Title: Fatty acid-binding protein, heart (FABP3), Sus scrofa

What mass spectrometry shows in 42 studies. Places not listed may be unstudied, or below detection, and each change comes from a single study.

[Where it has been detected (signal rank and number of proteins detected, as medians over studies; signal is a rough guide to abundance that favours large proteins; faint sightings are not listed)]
- longissimus dorsi muscle: rank 74 of 5100 (1 study)
- heart left ventricle: rank 58 of 2400 (2 studies, 50 to 67)
- heart: rank 65 of 1700 (3 studies, 48 to 69)
- WSL cells: rank 120 of 3300 (2 studies, 99 to 140)
- fermented sausage (Sus scrofa with Lactococcus lactis): rank 100 of 1900 (1 study)
- skeletal muscle (upper arm): rank 100 of 1600 (1 study)
- skeletal muscle (thigh): rank 110 of 1700 (1 study)
- skeletal muscle: rank 77 of 780 (1 study)
- lung: rank 150 of 2800 (2 studies, 140 to 170)
- kidney: rank 180 of 3300 (1 study)
- cerebral cortex: rank 220 of 4600 (1 study)
- skeletal muscle: rank 150 of 1800 (4 studies, 86 to 390)
- breast: rank 180 of 2200 (1 study)
- right atrium: rank 290 of 5200 (1 study)
- lung lower lobe: rank 240 of 3200 (1 study)
- caudate nucleus: rank 320 of 5100 (1 study)
- oocytes: rank 220 of 1700 (1 study)
- monocyte-derived macrophages: rank 70 of 170 (1 study)
- lung upper lobe: rank 300 of 2900 (1 study)
- lung: rank 370 of 4200 (2 studies, 260 to 480)
- biceps femoris muscle: rank 180 of 910 (1 study)
- triceps brachii muscle: rank 180 of 950 (1 study)
- monocyte-derived macrophages (Sus scrofa with Suid alphaherpesvirus 1): rank 86 of 200 (1 study)
- WSL-R cells: rank 120 of 390 (1 study)
- monocyte-derived macrophages (Sus scrofa with African swine fever virus): rank 120 of 270 (1 study)
- pancreatic ductal organoids: rank 780 of 8300 (1 study)
- left ventricle: rank 700 of 5000 (1 study)
- IPEC-J2 cells (Sus scrofa with Salmonella enterica): rank 460 of 2100 (1 study)
- sperm: rank 420 of 1700 (1 study)
- IPEC-J2 cells: rank 490 of 2000 (1 study)
- airway leukocytes: rank 620 of 2400 (1 study)
- distal colon: rank 720 of 3200 (1 study)
- cecum: rank 760 of 3500 (1 study)
- right ventricle: rank 1100 of 5000 (1 study)
- vocal fold: rank 650 of 1600 (1 study)
- sperm: rank 660 of 1500 (2 studies, 460 to 860)
- proximal colon: rank 1100 of 3500 (1 study)
- artery: rank 880 of 2100 (1 study)
- jejunum (Sus scrofa domesticus with Porcine epidemic diarrhea virus): rank 710 of 1300 (1 study)
- ileum: rank 1200 of 3300 (1 study)
- stomach pylorus: rank 1200 of 3000 (1 study)
- liver: rank 1900 of 5600 (1 study)
- endometrium: rank 2200 of 5100 (1 study)
- jejunum: rank 1800 of 3500 (1 study)
- left atrium: rank 2300 of 5200 (1 study)
- muscle satellite cells: rank 1800 of 2700 (1 study)
- pancreas: rank 2900 of 6000 (1 study)
- granulosa cells: rank 2600 of 4300 (1 study)
- anterior pituitary cells: rank 4100 of 6400 (1 study)

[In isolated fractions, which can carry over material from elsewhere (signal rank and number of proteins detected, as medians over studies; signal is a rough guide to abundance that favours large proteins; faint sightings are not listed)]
- gastric parietal cells, tubulovesicles: rank 110 of 2400 (1 study)
- milk, extracellular vesicles: rank 37 of 280 (1 study)
- gastric parietal cells, stimulation-associated vesicles: rank 140 of 2400 (1 study)
- kidney, cytosol: rank 130 of 1600 (1 study)
- wastewater, soluble fraction (Homo sapiens with Sus scrofa with Gallus gallus with Bos taurus with Rattus norvegicus with Mus musculus): rank 180 of 620 (1 study)
- artery, decellularized extracellular matrix: rank 540 of 2400 (1 study)

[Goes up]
- blood plasma of female Yorkshire pigs depleted of abundant proteins, 36 h into the experiment; abdominal sepsis with early APRV vs sham laparotomy: 1.7× (n=4)
- jejunum of 7-day-old piglets; PEDV infection vs uninfected control: 2× (n=7)

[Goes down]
- skeletal muscle of domestic pigs; DMD exon 52 deletion vs wild type, younger than 1 week: 3.1× (n=4)
- skeletal muscle (tibialis cranialis) of 3.5-month-old pigs; Duchenne muscular dystrophy model (DMD exon 52 deletion) vs wild type: 3× (n=3)

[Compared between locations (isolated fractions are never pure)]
- heart tissue biopsies of pigs; left atrium vs left ventricle: 6.6× lower (n=3)